**PE O-34:0**

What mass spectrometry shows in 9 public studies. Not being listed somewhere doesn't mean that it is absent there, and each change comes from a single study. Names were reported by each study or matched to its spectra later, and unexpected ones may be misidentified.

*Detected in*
blood serum (Mus musculus)	2 studies
brain (Mus musculus)	2 studies
liver (Mus musculus)	2 studies
brain organoids (Homo sapiens)	1 study
MIA PaCa-2 cells (Homo sapiens)	1 study
frontal cortex (Homo sapiens)	1 study
testis (Mus musculus)	1 study
cerebral cortex (Mus musculus)	1 study
cerebellum (Mus musculus)	1 study
hippocampus (Mus musculus)	1 study
hypothalamus (Mus musculus)	1 study
medulla (Mus musculus)	1 study
midbrain (Mus musculus)	1 study
olfactory bulb (Mus musculus)	1 study
pons (Mus musculus)	1 study
thalamus (Mus musculus)	1 study
basal ganglia (Mus musculus)	1 study
spinal cord (Mus musculus)	1 study

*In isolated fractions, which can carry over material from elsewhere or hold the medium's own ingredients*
frontal cortex, extracellular vesicles (Homo sapiens)	1 study

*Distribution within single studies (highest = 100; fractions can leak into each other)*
Mus musculus: cerebellum 100, hippocampus 88, hypothalamus 87, cerebral cortex 77, down to pons 19

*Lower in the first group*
PTEN and TP53 knockout vs wild type, both 1 month old — human iPSC-derived brain organoids — 1.9× (n=5)
ethanol binge (5 g/kg, 9 h) vs saline, fat-1 mice on a high-fat diet — liver of female fat-1 transgenic mice fed a high-fat diet — 2× (n=7)
Cre-positive (Myrf loss) vs Cre-negative, 12 weeks after tamoxifen — spinal cord of Plp1-iCKO-Myrf mice — 3.3× (n=5)

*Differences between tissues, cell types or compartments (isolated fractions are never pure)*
olfactory bulb vs cerebral cortex — brain regions of 92-week-old wild-type C57BL/6N mice — 2× lower (n=15)